Proteome of human HEK293T cells overexpressing wild-type PRPF31 fused to YFP [1-294 of 7367]

Human embryonic kidney HEK293T cells were transfected with a plasmid expressing wild-type PRPF31 fused to yellow fluorescent protein, and whole-cell protein extracts were analysed. PRPF31 is a spliceosomal tri-snRNP protein whose mutations cause autosomal dominant retinitis pigmentosa. These cells served as the wild-type counterpart to cells expressing a mutant PRPF31 with an altered C-terminus, produced by a cryptic 3′ splice site.

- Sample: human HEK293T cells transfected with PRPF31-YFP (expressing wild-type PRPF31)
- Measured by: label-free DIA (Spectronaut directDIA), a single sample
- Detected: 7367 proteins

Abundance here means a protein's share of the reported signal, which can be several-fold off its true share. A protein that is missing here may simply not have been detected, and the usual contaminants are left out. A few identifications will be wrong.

gene,protein_id,name,abundance (%)
EEF1A1,P68104,Elongation factor 1-alpha 1,1.8
H2AC20/H2AC18,Q16777,Histone H2A type 2-C,1.6
H4C1,P62805,Histone H4,1.4
ACTG1,P63261,"Actin, cytoplasmic 2",1.3
H2BC21,Q16778,Histone H2B type 2-E,1.3
TUBB4B,P68371,Tubulin beta-4B chain,0.94
CKB,P12277,Creatine kinase B-type,0.89
TUBA1B,P68363,Tubulin alpha-1B chain,0.87
HSPA1A/HSPA1B,P0DMV8,Heat shock 70 kDa protein 1A,0.83
PPIA,P62937,Peptidyl-prolyl cis-trans isomerase A,0.81
PRDX1,Q06830,Peroxiredoxin-1,0.78
PKM,P14618,Pyruvate kinase PKM,0.72
LDHB,P07195,L-lactate dehydrogenase B chain,0.65
HSP90AB1,P08238,Heat shock protein HSP 90-beta,0.62
RAN,P62826,GTP-binding nuclear protein Ran,0.59
YWHAB,P31946,14-3-3 protein beta/alpha,0.56
PFN1,P07737,Profilin-1,0.55
NCL,P19338,Nucleolin,0.49
GAPDH,P04406,Glyceraldehyde-3-phosphate dehydrogenase,0.47
EEF2,P13639,Elongation factor 2,0.47
YWHAE,P62258,14-3-3 protein epsilon,0.45
EIF4A1,P60842,Eukaryotic initiation factor 4A-I,0.44
H1-3,P16402,Histone H1.3,0.44
HNRNPA2B1,P22626,Heterogeneous nuclear ribonucleoproteins A2/B1,0.44
RPS27A,P62979,Ubiquitin-ribosomal protein eS31 fusion protein,0.43
TPI1,P60174,Triosephosphate isomerase,0.42
HSPE1,P61604,"10 kDa heat shock protein, mitochondrial",0.42
HNRNPA1,P09651,Heterogeneous nuclear ribonucleoprotein A1,0.41
HSP90AA1,P07900,Heat shock protein HSP 90-alpha,0.41
HNRNPK,P61978,Heterogeneous nuclear ribonucleoprotein K,0.38
HSPA8,P11142,Heat shock cognate 71 kDa protein,0.37
VIM,P08670,Vimentin,0.37
SLC25A6,P12236,ADP/ATP translocase 3,0.36
RPS18,P62269,Small ribosomal subunit protein uS13,0.34
NPM1,P06748,Nucleophosmin,0.33
GPI,P06744,Glucose-6-phosphate isomerase,0.33
ENO1,P06733,Alpha-enolase,0.33
H2BC14,Q99879,Histone H2B type 1-M,0.33
NME2,P22392,Nucleoside diphosphate kinase B,0.32
LDHA,P00338,L-lactate dehydrogenase A chain,0.3
PRDX6,P30041,Peroxiredoxin-6,0.29
RPL27A,P46776,Large ribosomal subunit protein uL15,0.29
TUBB,P07437,Tubulin beta chain,0.29
UCHL1,P09936,Ubiquitin carboxyl-terminal hydrolase isozyme L1,0.29
HNRNPU,Q00839,Heterogeneous nuclear ribonucleoprotein U,0.28
CCT8,P50990,T-complex protein 1 subunit theta,0.28
PGK1,P00558,Phosphoglycerate kinase 1,0.28
DDX5,P17844,Probable ATP-dependent RNA helicase DDX5,0.28
RPS16,P62249,Small ribosomal subunit protein uS9,0.28
NONO,Q15233,Non-POU domain-containing octamer-binding protein,0.28
RPS9,P46781,Small ribosomal subunit protein uS4,0.27
RPL4,P36578,Large ribosomal subunit protein uL4,0.27
RPL7,P18124,Large ribosomal subunit protein uL30,0.27
RPS25,P62851,Small ribosomal subunit protein eS25,0.27
RPL6,Q02878,Large ribosomal subunit protein eL6,0.27
RPS3,P23396,Small ribosomal subunit protein uS3,0.27
RPS4X,P62701,"Small ribosomal subunit protein eS4, X isoform",0.26
EFTUD2,Q15029,116 kDa U5 small nuclear ribonucleoprotein component,0.26
HSPD1,P10809,"60 kDa heat shock protein, mitochondrial",0.26
ATP5F1A,P25705,"ATP synthase F(1) complex subunit alpha, mitochondrial",0.26
ALDOA,P04075,Fructose-bisphosphate aldolase A,0.26
MIF,P14174,Macrophage migration inhibitory factor,0.26
PRDX2,P32119,Peroxiredoxin-2,0.25
ATP5F1B,P06576,"ATP synthase F(1) complex subunit beta, mitochondrial",0.25
RACK1,P63244,Small ribosomal subunit protein RACK1,0.25
MDH2,P40926,"Malate dehydrogenase, mitochondrial",0.24
RPS13,P62277,Small ribosomal subunit protein uS15,0.24
PCBP2,Q15366,Poly(rC)-binding protein 2,0.23
HNRNPC,P07910,Heterogeneous nuclear ribonucleoproteins C1/C2,0.23
RPS3A,P61247,Small ribosomal subunit protein eS1,0.23
EEF1G,P26641,Elongation factor 1-gamma,0.23
DDX39B,Q13838,Spliceosome RNA helicase DDX39B,0.22
SET,Q01105,Protein SET,0.21
AHCY,P23526,Adenosylhomocysteinase,0.21
HNRNPDL,O14979,Heterogeneous nuclear ribonucleoprotein D-like,0.21
RPS19,P39019,Small ribosomal subunit protein eS19,0.21
RPSA,P08865,Small ribosomal subunit protein uS2,0.2
EIF5A,P63241,Eukaryotic translation initiation factor 5A-1,0.2
RPS20,P60866,Small ribosomal subunit protein uS10,0.2
HSP90B1,P14625,Endoplasmin,0.2
PDIA3,P30101,Protein disulfide-isomerase A3,0.2
RPL36,Q9Y3U8,Large ribosomal subunit protein eL36,0.2
RPL13,P26373,Large ribosomal subunit protein eL13,0.2
CFL1,P23528,Cofilin-1,0.2
TXN,P10599,Thioredoxin,0.19
RPL8,P62917,Large ribosomal subunit protein uL2,0.19
PABPC1,P11940,Polyadenylate-binding protein 1,0.19
DHX9,Q08211,ATP-dependent RNA helicase A,0.19
RPL7A,P62424,Large ribosomal subunit protein eL8,0.19
HSPA2,P54652,Heat shock-related 70 kDa protein 2,0.19
FASN,P49327,Fatty acid synthase,0.19
RPS12,P25398,Small ribosomal subunit protein eS12,0.18
RPS21,P63220,Small ribosomal subunit protein eS21,0.18
CCT2,P78371,T-complex protein 1 subunit beta,0.18
GLO1,Q04760,Lactoylglutathione lyase,0.17
RPL24,P83731,Large ribosomal subunit protein eL24,0.17
SHMT2,P34897,"Serine hydroxymethyltransferase, mitochondrial",0.17
NME1,P15531,Nucleoside diphosphate kinase A,0.17
HSPA5,P11021,Endoplasmic reticulum chaperone BiP,0.17
SFPQ,P23246,"Splicing factor, proline- and glutamine-rich",0.17
DDX3Y,O15523,ATP-dependent RNA helicase DDX3Y,0.17
RPL27,P61353,Large ribosomal subunit protein eL27,0.17
RPL10A,P62906,Large ribosomal subunit protein uL1,0.17
RPL18,Q07020,Large ribosomal subunit protein eL18,0.17
PARP1,P09874,Poly [ADP-ribose] polymerase 1,0.17
RPS11,P62280,Small ribosomal subunit protein uS17,0.16
PA2G4,Q9UQ80,Proliferation-associated protein 2G4,0.16
RPL23,P62829,Large ribosomal subunit protein uL14,0.16
CCT3,P49368,T-complex protein 1 subunit gamma,0.16
DDX21,Q9NR30,Nucleolar RNA helicase 2,0.16
PARK7,Q99497,Parkinson disease protein 7,0.16
SRSF1,Q07955,Serine/arginine-rich splicing factor 1,0.16
SNRPD3,P62318,Small nuclear ribonucleoprotein Sm D3,0.16
CCT4,P50991,T-complex protein 1 subunit delta,0.16
RPS2,P15880,Small ribosomal subunit protein uS5,0.16
CCT7,Q99832,T-complex protein 1 subunit eta,0.16
RPL15,P61313,Large ribosomal subunit protein eL15,0.15
RPS10,P46783,Small ribosomal subunit protein eS10,0.15
TCP1,P17987,T-complex protein 1 subunit alpha,0.15
PEBP1,P30086,Phosphatidylethanolamine-binding protein 1,0.15
PCNA,P12004,Proliferating cell nuclear antigen,0.15
HNRNPM,P52272,Heterogeneous nuclear ribonucleoprotein M,0.15
PTGES3,Q15185,Prostaglandin E synthase 3,0.15
PHGDH,O43175,D-3-phosphoglycerate dehydrogenase,0.15
PRPF31,Q8WWY3,U4/U6 small nuclear ribonucleoprotein Prp31,0.15
GOT2,P00505,"Aspartate aminotransferase, mitochondrial",0.15
TBCA,O75347,Tubulin-specific chaperone A,0.15
SYNCRIP,O60506,Heterogeneous nuclear ribonucleoprotein Q,0.15
HNRNPA3,P51991,Heterogeneous nuclear ribonucleoprotein A3,0.15
RPL31,P62899,Large ribosomal subunit protein eL31,0.15
RPL14,P50914,Large ribosomal subunit protein eL14,0.14
TAF15,Q92804,TATA-binding protein-associated factor 2N,0.14
CCT5,P48643,T-complex protein 1 subunit epsilon,0.14
PPIB,P23284,Peptidyl-prolyl cis-trans isomerase B,0.14
RPL30,P62888,Large ribosomal subunit protein eL30,0.14
HSPA9,P38646,"Stress-70 protein, mitochondrial",0.14
UBE2N,P61088,Ubiquitin-conjugating enzyme E2 N,0.14
RPL22,P35268,Large ribosomal subunit protein eL22,0.14
HNRNPH1,P31943,Heterogeneous nuclear ribonucleoprotein H,0.14
RPLP2,P05387,Large ribosomal subunit protein P2,0.14
PTBP1,P26599,Polypyrimidine tract-binding protein 1,0.14
RPS15A,P62244,Small ribosomal subunit protein uS8,0.14
RPS6,P62753,Small ribosomal subunit protein eS6,0.14
KHSRP,Q92945,Far upstream element-binding protein 2,0.14
VDAC1,P21796,Non-selective voltage-gated ion channel VDAC1,0.14
ENO3,P13929,Beta-enolase,0.14
ARF1,P84077,ADP-ribosylation factor 1,0.14
RPLP0,P05388,Large ribosomal subunit protein uL10,0.14
RPL35A,P18077,Large ribosomal subunit protein eL33,0.13
SUB1,P53999,Activated RNA polymerase II transcriptional coactivator p15,0.13
SRSF6,Q13247,Serine/arginine-rich splicing factor 6,0.13
KPNB1,Q14974,Importin subunit beta-1,0.13
TRIM28,Q13263,Transcription intermediary factor 1-beta,0.13
RPL10,P27635,Large ribosomal subunit protein uL16,0.13
RPL11,P62913,Large ribosomal subunit protein uL5,0.13
HNRNPD,Q14103,Heterogeneous nuclear ribonucleoprotein D0,0.13
RPS8,P62241,Small ribosomal subunit protein eS8,0.13
XRCC6,P12956,X-ray repair cross-complementing protein 6,0.13
RBBP7,Q16576,Histone-binding protein RBBP7,0.13
STIP1,P31948,Stress-induced-phosphoprotein 1,0.13
MACROH2A1,O75367,Core histone macro-H2A.1,0.12
RPL23A,P62750,Large ribosomal subunit protein uL23,0.12
VDAC2,P45880,Non-selective voltage-gated ion channel VDAC2,0.12
RPL3,P39023,Large ribosomal subunit protein uL3,0.12
GDI2,P50395,Rab GDP dissociation inhibitor beta,0.12
PHB1,P35232,Prohibitin 1,0.12
PHB2,Q99623,Prohibitin-2,0.12
RPL17,P18621,Large ribosomal subunit protein uL22,0.12
ANP32A,P39687,Acidic leucine-rich nuclear phosphoprotein 32 family member A,0.12
XRCC5,P13010,X-ray repair cross-complementing protein 5,0.12
CCT6A,P40227,T-complex protein 1 subunit zeta,0.12
PGD,P52209,"6-phosphogluconate dehydrogenase, decarboxylating",0.12
PPA1,Q15181,Inorganic pyrophosphatase,0.12
SNRPB,P14678,Small nuclear ribonucleoprotein-associated proteins B and B',0.11
PGAM1,P18669,Phosphoglycerate mutase 1,0.11
SRSF3,P84103,Serine/arginine-rich splicing factor 3,0.11
YWHAZ,P63104,14-3-3 protein zeta/delta,0.11
SRSF2,Q01130,Serine/arginine-rich splicing factor 2,0.11
SRSF7,Q16629,Serine/arginine-rich splicing factor 7,0.11
TUFM,P49411,"Elongation factor Tu, mitochondrial",0.11
PRKCSH,P14314,Glucosidase 2 subunit beta,0.11
FKBP4,Q02790,Peptidyl-prolyl cis-trans isomerase FKBP4,0.11
ANXA5,P08758,Annexin A5,0.11
RPS17,P08708,Small ribosomal subunit protein eS17,0.11
RDX,P35241,Radixin,0.11
RPL5,P46777,Large ribosomal subunit protein uL18,0.11
SSB,P05455,Lupus La protein,0.11
PAICS,P22234,Bifunctional phosphoribosylaminoimidazole carboxylase/phosphoribosylaminoimidazole succinocarboxamide synthetase,0.11
RPL12,P30050,Large ribosomal subunit protein uL11,0.1
U2AF2,P26368,Splicing factor U2AF 65 kDa subunit,0.1
VCP,P55072,Transitional endoplasmic reticulum ATPase,0.1
HNRNPL,P14866,Heterogeneous nuclear ribonucleoprotein L,0.1
RPS14,P62263,Small ribosomal subunit protein uS11,0.1
MDH1,P40925,"Malate dehydrogenase, cytoplasmic",0.1
CSE1L,P55060,Exportin-2,0.1
LRRC59,Q96AG4,Leucine-rich repeat-containing protein 59,0.1
IPO5,O00410,Importin-5,0.1
NUDC,Q9Y266,Nuclear migration protein nudC,0.1
NACA,E9PAV3,"Nascent polypeptide-associated complex subunit alpha, muscle-specific form",0.1
RPL9,P32969,Large ribosomal subunit protein uL6,0.1
PDCD5,O14737,Programmed cell death protein 5,0.1
CLTC,Q00610,Clathrin heavy chain 1,0.1
IMPDH2,P12268,Inosine-5'-monophosphate dehydrogenase 2,0.099
PPP2R1A,P30153,Serine/threonine-protein phosphatase 2A 65 kDa regulatory subunit A alpha isoform,0.099
PCBP1,Q15365,Poly(rC)-binding protein 1,0.099
ARHGDIA,P52565,Rho GDP-dissociation inhibitor 1,0.099
CANX,P27824,Calnexin,0.099
H3-3A,P84243,Histone H3.3,0.098
TAGLN2,P37802,Transgelin-2,0.096
PRDX3,P30048,"Thioredoxin-dependent peroxide reductase, mitochondrial",0.096
CDK1,P06493,Cyclin-dependent kinase 1,0.096
HSPA4,P34932,Heat shock 70 kDa protein 4,0.095
ACLY,P53396,ATP-citrate synthase,0.094
ATIC,P31939,Bifunctional purine biosynthesis protein ATIC,0.094
UBE2V1,Q13404,Ubiquitin-conjugating enzyme E2 variant 1,0.094
UBA1,P22314,Ubiquitin-like modifier-activating enzyme 1,0.093
H2AZ1/H2AZ2,P0C0S5,Histone H2A.Z,0.093
YWHAQ,P27348,14-3-3 protein theta,0.093
RPL21,P46778,Large ribosomal subunit protein eL21,0.092
ACTN1,P12814,Alpha-actinin-1,0.092
PSMA7,O14818,Proteasome subunit alpha type-7,0.092
TPM3,P06753,Tropomyosin alpha-3 chain,0.091
RPL26,P61254,Large ribosomal subunit protein uL24,0.091
OAT,P04181,"Ornithine aminotransferase, mitochondrial",0.091
ALYREF,Q86V81,THO complex subunit 4,0.091
PNP,P00491,Purine nucleoside phosphorylase,0.09
KPNA2,P52292,Importin subunit alpha-1,0.09
RPL34,P49207,Large ribosomal subunit protein eL34,0.09
STMN1,P16949,Stathmin,0.09
FAU,P62861,Ubiquitin-like FUBI-ribosomal protein eS30 fusion protein,0.089
TARS1,P26639,"Threonine--tRNA ligase 1, cytoplasmic",0.089
TKT,P29401,Transketolase,0.089
SLC1A5,Q15758,Neutral amino acid transporter B(0),0.088
PRMT1,Q99873,Protein arginine N-methyltransferase 1,0.088
LMNB1,P20700,Lamin-B1,0.087
EIF3B,P55884,Eukaryotic translation initiation factor 3 subunit B,0.087
RANBP1,P43487,Ran-specific GTPase-activating protein,0.087
ACTN4,O43707,Alpha-actinin-4,0.086
GART,P22102,Trifunctional purine biosynthetic protein adenosine-3,0.086
SOD1,P00441,Superoxide dismutase [Cu-Zn],0.085
TPT1,P13693,Translationally-controlled tumor protein,0.085
SSBP1,Q04837,"Single-stranded DNA-binding protein, mitochondrial",0.085
RPL18A,Q02543,Large ribosomal subunit protein eL20,0.084
CACYBP,Q9HB71,Calcyclin-binding protein,0.084
LTA4H,P09960,Leukotriene A-4 hydrolase,0.083
EIF4A3,P38919,Eukaryotic initiation factor 4A-III,0.083
EEF1B2,P24534,Elongation factor 1-beta,0.083
RCC2,Q9P258,Protein RCC2,0.083
P4HB,P07237,Protein disulfide-isomerase,0.082
RPL38,P63173,Large ribosomal subunit protein eL38,0.082
DDX17,Q92841,Probable ATP-dependent RNA helicase DDX17,0.081
HNRNPR,O43390,Heterogeneous nuclear ribonucleoprotein R,0.081
HPRT1,P00492,Hypoxanthine-guanine phosphoribosyltransferase,0.081
SLC25A3,Q00325,Solute carrier family 25 member 3,0.081
ILF2,Q12905,Interleukin enhancer-binding factor 2,0.08
RPS28,P62857,Small ribosomal subunit protein eS28,0.08
RUVBL2,Q9Y230,RuvB-like 2,0.079
EEF1D,P29692,Elongation factor 1-delta,0.079
PGRMC1,O00264,Membrane-associated progesterone receptor component 1,0.078
CBR1,P16152,Carbonyl reductase [NADPH] 1,0.078
PPP2CA,P67775,Serine/threonine-protein phosphatase 2A catalytic subunit alpha isoform,0.078
SERBP1,Q8NC51,SERPINE1 mRNA-binding protein 1,0.078
PSMB6,P28072,Proteasome subunit beta type-6,0.077
SRM,P19623,Spermidine synthase,0.077
DEK,P35659,Protein DEK,0.077
RPL28,P46779,Large ribosomal subunit protein eL28,0.077
ILF3,Q12906,Interleukin enhancer-binding factor 3,0.077
TMPO,P42166,"Lamina-associated polypeptide 2, isoform alpha",0.075
RPS5,P46782,Small ribosomal subunit protein uS7,0.075
SNRPE,P62304,Small nuclear ribonucleoprotein E,0.075
PSMB2,P49721,Proteasome subunit beta type-2,0.074
ANP32B,Q92688,Acidic leucine-rich nuclear phosphoprotein 32 family member B,0.072
BSG,P35613,Basigin,0.071
NASP,P49321,Nuclear autoantigenic sperm protein,0.071
RPL32,P62910,Large ribosomal subunit protein eL32,0.071
AK2,P54819,"Adenylate kinase 2, mitochondrial",0.07
CSTB,P04080,Cystatin-B,0.07
CALR,P27797,Calreticulin,0.07
DDX3X,O00571,ATP-dependent RNA helicase DDX3X,0.07
HNRNPAB,Q99729,Heterogeneous nuclear ribonucleoprotein A/B,0.069
YBX1,P67809,Y-box-binding protein 1,0.069
VDAC3,Q9Y277,Non-selective voltage-gated ion channel VDAC3,0.069
PRPF19,Q9UMS4,Pre-mRNA-processing factor 19,0.069
SRP9,P49458,Signal recognition particle 9 kDa protein,0.069
SNRNP70,P08621,U1 small nuclear ribonucleoprotein 70 kDa,0.069
MATR3,P43243,Matrin-3,0.069
BANF1,O75531,Barrier-to-autointegration factor,0.068
FABP5,Q01469,Fatty acid-binding protein 5,0.068
DARS1,P14868,"Aspartate--tRNA ligase, cytoplasmic",0.068
FUBP1,Q96AE4,Far upstream element-binding protein 1,0.068
PLS3,P13797,Plastin-3,0.068
HNRNPF,P52597,Heterogeneous nuclear ribonucleoprotein F,0.067
MTHFD1,P11586,"C-1-tetrahydrofolate synthase, cytoplasmic",0.067
SNRPD2,P62316,Small nuclear ribonucleoprotein Sm D2,0.067

Besides histones, cytoskeletal proteins and chaperones, glycolytic enzymes (pyruvate kinase, GAPDH, triosephosphate isomerase, enolase, lactate dehydrogenase) are prominent. Creatine kinase B and UCHL1 rank high, which fits the known partly neuronal character of HEK293 cells.